Sirt4 NAD-dependent protein lipoamidase sirtuin-4, mitochondrial, Mus musculus [Q8R216]

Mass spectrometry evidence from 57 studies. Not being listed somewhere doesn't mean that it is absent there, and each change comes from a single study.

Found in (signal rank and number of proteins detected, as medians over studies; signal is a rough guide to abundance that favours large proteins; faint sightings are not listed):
  heart left ventricle: #2400 of 4200 (1 study)
  left ventricle: #2600 of 4900 (4 studies, 2300 to 3100)
  soleus muscle: #2700 of 5000 (2 studies)
  right ventricle: #2700 of 4900 (3 studies, 2300 to 2800)
  heart: #2700 of 4800 (7 studies, 2200 to 3500)
  late 2-cell embryo: #2900 of 5200 (2 studies, 2600 to 3200)
  cardiomyocytes: #3100 of 5800 (2 studies, 2600 to 3600)
  MII oocytes: #3000 of 5200 (2 studies, 2900 to 3000)
  left atrium: #3000 of 5300 (2 studies, 2300 to 3700)
  late 1-cell embryo: #3000 of 5200 (2 studies, 2900 to 3200)
  quadriceps muscle: #2700 of 4000 (1 study)
  kidney: #3600 of 7000 (4 studies, 2600 to 4700)
  C2C12 myotubes: #3200 of 5300 (2 studies, 2500 to 3800)
  brown adipose tissue: #3600 of 6100 (3 studies, 2600 to 5200)
  liver: #4100 of 6500 (11 studies, middle half 3100 to 4600)
  intestinal epithelial cells: #4800 of 7300 (1 study)
  hepatoma cells: #5500 of 8600 (1 study)
  brain: #5700 of 8400 (2 studies, 5100 to 6400)
  embryonic fibroblasts: #5900 of 8800 (3 studies, 4700 to 6000)

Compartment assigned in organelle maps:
  mitochondrion: liver

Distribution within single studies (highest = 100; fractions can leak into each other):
  left ventricle 100, right ventricle 83, left atrium 37, right atrium 29
  heart 100, skeletal muscle 85, brain 32, stomach 25

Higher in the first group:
  CD3/CD28 activation for 48 h vs non-stimulated, empty vector, in primary CD4+ T cells from mice transduced with an empty vector: 1.7-fold (n=4)
  CD3/CD28 stimulation for 48 h vs not stimulated, Foxk1 knockout, in CD8+ T cells from wild-type mice: 1.6-fold (n=4)
  50 nM rapamycin (40 h) vs DMSO in Elp3 knockout cells, in mouse EPP2 pancreatic cancer cells with doxycycline-induced Cas9: 1.6-fold (n=5)
  Ssbp1 knockout vs control, in ultrapure mitochondria isolated from hearts of 17-week-old mice: 1.7-fold (n=5)
  4 weeks vs 1 week of age, in kidney of C57BL/6J mice: 2.3-fold (n=10)
  IMT vs vehicle, both on a high-fat diet, in liver tissue of adult male C57BL/6N mice on a high-fat diet: 3-fold (n=3)
  liver-specific Lonp1 knockout vs wild type, in liver of mice: 1.6-fold (n=3)
  p62 T352A knock-in vs p62 wild type, both with hepatocyte Atg7 knockout, in cytoplasmic fraction of livers from 3-month-old C57BL/6 mice: 3.2-fold
  cold (5 °C) vs thermoneutral (30 °C), 3 weeks, in subcutaneous white adipose tissue of male C57BL/6J mice: 2.6-fold (n=5)
  pathogenic Th2 (TSLP + anti-GITR) vs classical Th2 polarisation, in HDAC1 knockout cells, in in vitro polarised CD4+ T cells from spleen and lymph nodes of mice: 1.3-fold (n=4)

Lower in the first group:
  wild-type C. rodentium-attached cells (6 dpi) vs uninfected, in EpCAM+ colonic epithelial cells sorted from distal colon of C57BL/6 mice: 1.4-fold (n=3)
  CRM12 C. rodentium-attached cells (6 dpi) vs uninfected, in EpCAM+ colonic epithelial cells sorted from distal colon of C57BL/6 mice: 1.3-fold (n=3)
  Usp30 knockout vs wild type, IL-2 maintained, in in vitro activated cytotoxic T lymphocytes from mouse, maintained in IL-2: quantified only in WT IL-2 (n=4)
  Usp30 knockout vs wild type, both restimulated with anti-CD3 for 4.5 h, in in vitro activated cytotoxic T lymphocytes from mouse, maintained in IL-2: 2.1-fold (n=4)
  heterozygous Chchd10 mutant knock-in vs wild type, in heart tissue of mice: 1.4-fold (n=4)
  wild-type Citrobacter rodentium infection vs uninfected, in intestinal epithelial cells isolated from the colon of mice: 1.5-fold (n=2)
  hepatocyte-specific Atg7 knockout vs control, in cytoplasmic fraction of livers from 3-month-old C57BL/6 mice: 3-fold
  low arginine vs normal arginine medium, both with DMSO, in mouse MBEC4 brain microvascular endothelial cells: 1.7-fold (n=3)
  low arginine vs normal arginine medium, both with GCN2iB, in mouse MBEC4 brain microvascular endothelial cells: 1.5-fold (n=3)

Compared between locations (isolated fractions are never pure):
  left atrium vs left ventricle, in heart tissue of mice: 2.5-fold lower (n=3)
  right atrium vs right ventricle, in heart tissue of mice: 2.9-fold lower (n=3)